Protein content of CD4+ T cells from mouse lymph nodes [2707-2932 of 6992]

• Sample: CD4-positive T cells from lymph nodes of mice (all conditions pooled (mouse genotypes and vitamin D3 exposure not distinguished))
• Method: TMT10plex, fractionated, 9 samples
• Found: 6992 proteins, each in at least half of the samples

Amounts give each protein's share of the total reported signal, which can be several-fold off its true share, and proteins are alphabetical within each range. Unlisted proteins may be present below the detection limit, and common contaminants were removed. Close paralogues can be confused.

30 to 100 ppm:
gene name	accession	protein
Aamp	J3QN89	Angio-associated migratory cell protein
Abraxas2	Q3TCJ1	BRISC complex subunit Abraxas 2
Abt1	Q9QYL7	Activator of basal transcription 1
Acsl3	Q9CZW4	Fatty acid CoA ligase Acsl3
Acss2	Q9QXG4	Acetyl-coenzyme A synthetase, cytoplasmic
Adam10	O35598	Disintegrin and metalloproteinase domain-containing protein 10
Alg5	Q9DB25	Dolichyl-phosphate beta-glucosyltransferase
Ankrd28	Q505D1	Serine/threonine-protein phosphatase 6 regulatory ankyrin repeat subunit A
Arap1	Q4LDD4	Arf-GAP with Rho-GAP domain, ANK repeat and PH domain-containing protein 1
Arih2	Q9Z1K6	E3 ubiquitin-protein ligase ARIH2
Armc10	Q9D0L7	Armadillo repeat-containing protein 10
Atad1	Q9D5T0	Outer mitochondrial transmembrane helix translocase
Atg3	Q9CPX6	Ubiquitin-like-conjugating enzyme ATG3
Atg7	Q9D906	Ubiquitin-like modifier-activating enzyme ATG7
Atp6v1d	P57746	V-type proton ATPase subunit D
Atr	Q9JKK8	Serine/threonine-protein kinase ATR
Babam1	Q3UI43	BRISC and BRCA1-A complex member 1
Brox	Q8K2Q7	BRO1 domain-containing protein BROX
Bub1b	Q9Z1S0	Mitotic checkpoint serine/threonine-protein kinase BUB1 beta
Cactin	Q9CS00	Splicing factor Cactin
Ccny	Q8BGU5	Cyclin-Y
Cd28	P31041	T-cell-specific surface glycoprotein CD28
Cep97	Q9CZ62	Centrosomal protein of 97 kDa
Cers5	Q9D6K9	Ceramide synthase 5
Cfap20	Q8BTU1	Cilia- and flagella-associated protein 20
Chmp1a	Q921W0	Charged multivesicular body protein 1a
Chmp2a	Q9DB34	Charged multivesicular body protein 2a
Ckap2l	Q7TS74	Cytoskeleton-associated protein 2-like
Clk3	O35492	Dual specificity protein kinase CLK3
Clpp	O88696	ATP-dependent Clp protease proteolytic subunit, mitochondrial
Cog1	Q9Z160	Conserved oligomeric Golgi complex subunit 1
Cog3	Q8CI04	Conserved oligomeric Golgi complex subunit 3
Cog5	Q8C0L8	Conserved oligomeric Golgi complex subunit 5
Creb1	Q01147	Cyclic AMP-responsive element-binding protein 1
Creld2	Q9CYA0	Protein disulfide isomerase Creld2
Ctsa	P16675	Lysosomal protective protein
Ctsb	P10605	Cathepsin B
Cux1	P53564	Homeobox protein cut-like 1
Cwc25	Q9DBF7	Pre-mRNA-splicing factor CWC25 homolog
Cwf19l2	Q8BG79	CWF19-like protein 2
Dbt	P53395	Lipoamide acyltransferase component of branched-chain alpha-keto acid dehydrogenase complex, mitochondrial
Dcaf7	P61963	DDB1- and CUL4-associated factor 7
Dctn3	Q9Z0Y1	Dynactin subunit 3
Dgcr8	Q9EQM6	Microprocessor complex subunit DGCR8
Dglucy	Q8BH86	D-glutamate cyclase, mitochondrial
Dicer1	Q8R418	Endoribonuclease Dicer
Dmap1	Q9JI44	DNA methyltransferase 1-associated protein 1
Dnajc1	Q61712	DnaJ homolog subfamily C member 1
Eif2ak2	Q03963	Interferon-induced, double-stranded RNA-activated protein kinase
Elp4	Q9ER73	Elongator complex protein 4
Emc7	Q9EP72	Endoplasmic reticulum membrane protein complex subunit 7
Emc8	O70378	ER membrane protein complex subunit 8
Ercc4	Q9QZD4	DNA repair endonuclease XPF
Eri1	Q7TMF2	3'-5' exoribonuclease 1
Ets1	P27577	Protein C-ets-1
Etv6	P97360	Transcription factor ETV6
Exoc7	O35250	Exocyst complex component 7
Exosc3	Q7TQK4	Exosome complex component RRP40
Exosc7	Q9D0M0	Exosome complex exonuclease RRP42
Fcho1	Q8K285	F-BAR domain only protein 1
Fndc3a	Q8BX90	Fibronectin type-III domain-containing protein 3A
Ftl1	P29391	Ferritin light chain 1
Fxr2	Q9WVR4	RNA-binding protein FXR2
Gale	Q8R059	UDP-glucose 4-epimerase
Galk2	Q68FH4	N-acetylgalactosamine kinase
Gcdh	Q60759	Glutaryl-CoA dehydrogenase, mitochondrial
Get3	O54984	ATPase GET3
Gm2a	Q60648	Ganglioside GM2 activator
Gnai3	Q9DC51	Guanine nucleotide-binding protein G(i) subunit alpha-3
Gng2	P63213	Guanine nucleotide-binding protein G(I)/G(S)/G(O) subunit gamma-2
Grk6	O70293	G protein-coupled receptor kinase 6
Gtf3c3	Q3TMP1	General transcription factor IIIC, polypeptide 3
Gtse1	Q8R080	G2 and S phase-expressed protein 1
H2-Q4	Q8HWB2	Histocompatibility 2, Q region locus 4
Haus3	Q8QZX2	HAUS augmin-like complex subunit 3
Hdac3	O88895	Histone deacetylase 3
Hist2h2aa1/H2ac20/H2ac21	Q6GSS7	Histone H2A type 2-A
Hook1	Q8BIL5	Protein Hook homolog 1
Hspbp1	Q99P31	Hsp70-binding protein 1
Ikbkg	O88522	NF-kappa-B essential modulator
Ints10	Q8K2A7	Integrator complex subunit 10
Ints5	Q8CHT3	Integrator complex subunit 5
Irgm2	A0A140LIF8	Immunity-related GTPase family M protein 2
Iscu	Q9D7P6	Iron-sulfur cluster assembly enzyme ISCU
Itgav	P43406	Integrin alpha-V
Kif18b	Q6PFD6	Kinesin-like protein KIF18B
Kif3a	P28741	Kinesin-like protein KIF3A
Kmt2b	O08550	Histone-lysine N-methyltransferase 2B
Lsm2	O35900	U6 snRNA-associated Sm-like protein LSm2
Madd	Q80U28	MAP kinase-activating death domain protein
Maea	Q4VC33	E3 ubiquitin-protein transferase MAEA
Man2c1	Q91W89	Alpha-mannosidase 2C1
Map4k4	P97820	Mitogen-activated protein kinase kinase kinase kinase 4
Map7d1	A2AJI0	MAP7 domain-containing protein 1
Mapre2	Q8R001	Microtubule-associated protein RP/EB family member 2
Mccc1	Q99MR8	Methylcrotonoyl-CoA carboxylase subunit alpha, mitochondrial
Mesd	Q9ERE7	LRP chaperone MESD
Mlkl	Q9D2Y4	Mixed lineage kinase domain-like protein
Mmut	P16332	Methylmalonyl-CoA mutase, mitochondrial
Morf4l1	P60762	Mortality factor 4-like protein 1
Morf4l2	Q9R0Q4	Mortality factor 4-like protein 2
Mphosph8	Q3TYA6	M-phase phosphoprotein 8
Mrpl17	Q9D8P4	Large ribosomal subunit protein bL17m
Mrpl44	Q9CY73	Large ribosomal subunit protein mL44
Mrpl9	Q99N94	Large ribosomal subunit protein bL9m
Mrps25	Q9D125	Small ribosomal subunit protein mS25
Msi2	Q920Q6	RNA-binding protein Musashi homolog 2
Mta3	Q924K8	Metastasis-associated protein MTA3
Mtf2	Q02395	Metal-response element-binding transcription factor 2
Myd88	P22366	Myeloid differentiation primary response protein MyD88
Nab1	Q61122	NGFI-A-binding protein 1
Ncbp2	Q9CQ49	Nuclear cap-binding protein subunit 2
Ndufaf1	Q9CWX2	Complex I intermediate-associated protein 30, mitochondrial
Ndufb10	Q9DCS9	NADH dehydrogenase [ubiquinone] 1 beta subcomplex subunit 10
Ndufs6	P52503	NADH dehydrogenase [ubiquinone] iron-sulfur protein 6, mitochondrial
Nfatc1	O88942	Nuclear factor of activated T-cells, cytoplasmic 1
Ngdn	Q9DB96	Neuroguidin
Nif3l1	Q9EQ80	NIF3-like protein 1
Nol9	Q3TZX8	Polynucleotide 5'-hydroxyl-kinase NOL9
Nudt9	Q8BVU5	ADP-ribose pyrophosphatase, mitochondrial
Nutf2	P61971	Nuclear transport factor 2
Orc2	Q60862	Origin recognition complex subunit 2
Orc3	Q9JK30	Origin recognition complex subunit 3
Osbpl9	A2A8Z1	Oxysterol-binding protein-related protein 9
Ostf1	Q62422	Osteoclast-stimulating factor 1
Pacs1	Q8K212	Phosphofurin acidic cluster sorting protein 1
Parp2	O88554	Poly [ADP-ribose] polymerase 2
Pdhx	Q8BKZ9	Pyruvate dehydrogenase protein X component, mitochondrial
Pdlim5	Q8CI51	PDZ and LIM domain protein 5
Pdxdc1	Q99K01	Pyridoxal-dependent decarboxylase domain-containing protein 1
Pdxk	Q8K183	Pyridoxal kinase
Pelo	Q80X73	Protein pelota homolog
Pgm3	Q9CYR6	Phosphoacetylglucosamine mutase
Phax	Q9JJT9	Phosphorylated adapter RNA export protein
Pigs	Q6PD26	GPI-anchor transamidase component PIGS
Pin1	Q9QUR7	Peptidyl-prolyl cis-trans isomerase NIMA-interacting 1
Pip4k2c	Q91XU3	Phosphatidylinositol 5-phosphate 4-kinase type-2 gamma
Plgrkt	Q9D3P8	Plasminogen receptor (KT)
Plin3	Q9DBG5	Perilipin-3
Polr2h	Q923G2	DNA-directed RNA polymerases I, II, and III subunit RPABC3
Polr3c	Q9D483	DNA-directed RNA polymerase III subunit RPC3
Ppa2	Q91VM9	Inorganic pyrophosphatase 2, mitochondrial
Ppm1a	P49443	Protein phosphatase 1A
Ppp1cb	P62141	Serine/threonine-protein phosphatase PP1-beta catalytic subunit
Preb	Q9WUQ2	Guanine nucleotide-exchange factor SEC12
Prex1	Q69ZK0	Phosphatidylinositol 3,4,5-trisphosphate-dependent Rac exchanger 1 protein
Prkag1	O54950	5'-AMP-activated protein kinase subunit gamma-1
Psd4	Q8BLR5	PH and SEC7 domain-containing protein 4
Ptcd2	Q8R3K3	Pentatricopeptide repeat-containing protein 2, mitochondrial
Ptges2	Q8BWM0	Prostaglandin E synthase 2
Purb	O35295	Transcriptional regulator protein Pur-beta
Pygl	Q9ET01	Glycogen phosphorylase, liver form
Rab5a	Q9CQD1	Ras-related protein Rab-5A
Rassf5	Q5EBH1	Ras association domain-containing protein 5
Rbm33	Q9CXK9	RNA-binding protein 33
Rcn2	Q8BP92	Reticulocalbin-2
Rin3	P59729	Ras and Rab interactor 3
Rnf2	Q9CQJ4	E3 ubiquitin-protein ligase RING2
Rnf31	Q924T7	E3 ubiquitin-protein ligase RNF31
Rps19bp1	Q8C6B9	Active regulator of SIRT1
Rps6kb1	Q8BSK8	Ribosomal protein S6 kinase beta-1
Rras2	P62071	Ras-related protein R-Ras2
Runx1	Q03347	Runt-related transcription factor 1
Saraf	Q8R3Q0	Store-operated calcium entry-associated regulatory factor
Scyl1	Q9EQC5	N-terminal kinase-like protein
Sec23a	Q01405	Protein transport protein Sec23A
Serpinb6	Q60854	Serpin B6
Setd1a	E9PYH6	Histone-lysine N-methyltransferase SETD1A
Sf3b4	Q8QZY9	Splicing factor 3B subunit 4
Sf3b6	P59708	Splicing factor 3B subunit 6
Sh2d3c	Q9QZS8	SH2 domain-containing protein 3C
Sh3bgrl3	Q91VW3	SH3 domain-binding glutamic acid-rich-like protein 3
Shtn1	Q8K2Q9	Shootin-1
Sik3	Q6P4S6	Serine/threonine-protein kinase SIK3
Sirt2	Q8VDQ8	NAD-dependent protein deacetylase sirtuin-2
Slc25a10	Q9QZD8	Mitochondrial dicarboxylate carrier
Smad2	Q62432	Mothers against decapentaplegic homolog 2
Smarcd1	Q61466	SWI/SNF-related matrix-associated actin-dependent regulator of chromatin subfamily D member 1
Smg6	P61406	Telomerase-binding protein EST1A
Smyd3	Q9CWR2	Histone-lysine N-methyltransferase SMYD3
Spout1	Q3UHX9	28S rRNA (uridine-N(3))-methyltransferase
Srek1	Q8BZX4	Splicing regulatory glutamine/lysine-rich protein 1
Srfbp1	Q9CZ91	Serum response factor-binding protein 1
Srsf10	Q9R0U0	Serine/arginine-rich splicing factor 10
Ssh2	Q5SW75	Protein phosphatase Slingshot homolog 2
Stam2	O88811	Signal transducing adapter molecule 2
Steep1	Q8VDP2	STING ER exit protein
Stim2	P83093	Stromal interaction molecule 2
Stn1	Q8K2X3	CST complex subunit STN1
Stub1	Q9WUD1	E3 ubiquitin-protein ligase CHIP
Stx4	P70452	Syntaxin-4
Sugp1	Q8CH02	SURP and G-patch domain-containing protein 1
Tdp1	Q8BJ37	Tyrosyl-DNA phosphodiesterase 1
Terf2	O35144	Telomeric repeat-binding factor 2
Terf2ip	Q91VL8	Telomeric repeat-binding factor 2-interacting protein 1
Timeless	Q9R1X4	Protein timeless homolog
Tkfc	Q8VC30	Triokinase/FMN cyclase
Tmem263	Q9DAM7	Transmembrane protein 263
Tnks1bp1	P58871	182 kDa tankyrase-1-binding protein
Trappc3	O55013	Trafficking protein particle complex subunit 3
Trim34a	Q99PP6	E3 ubiquitin-protein ligase TRIM34A
Ttc1	Q91Z38	Tetratricopeptide repeat protein 1
Ttc33	Q9D6K7	Tetratricopeptide repeat protein 33
Tubg1	P83887	Tubulin gamma-1 chain
Ube2l3	P68037	Ubiquitin-conjugating enzyme E2 L3
Ubl5	Q9EPV8	Ubiquitin-like protein 5
Ubn2	Q80WC1	Ubinuclein-2
Uck2	Q99PM9	Uridine-cytidine kinase 2
Use1	Q9CQ56	Vesicle transport protein USE1
Utp23	Q9CX11	rRNA-processing protein UTP23 homolog
Vps18	Q8R307	Vacuolar protein sorting-associated protein 18 homolog
Vps41	Q5KU39	Vacuolar protein sorting-associated protein 41 homolog
Vps45	P97390	Vacuolar protein sorting-associated protein 45
Vps4a	Q8VEJ9	Vacuolar protein sorting-associated protein 4A
Wbp2	P97765	WW domain-binding protein 2
Wdr18	Q4VBE8	WD repeat-containing protein 18
Wdr4	Q9EP82	tRNA (guanine-N(7)-)-methyltransferase non-catalytic subunit WDR4
Wdr6	Q99ME2	tRNA (34-2'-O)-methyltransferase regulator WDR6
Wdr76	A6PWY4	WD repeat-containing protein 76
Wdr77	Q99J09	Methylosome protein WDR77
Wiz	O88286	Protein Wiz
Ythdf1	P59326	YTH domain-containing family protein 1
Zbtb8os	Q505B7	Protein archease
Zc3h12d	Q8BIY3	Probable ribonuclease ZC3H12D
Zc3hc1	Q80YV2	Zinc finger C3HC-type protein 1
Znf207	Q9JMD0	BUB3-interacting and GLEBS motif-containing protein ZNF207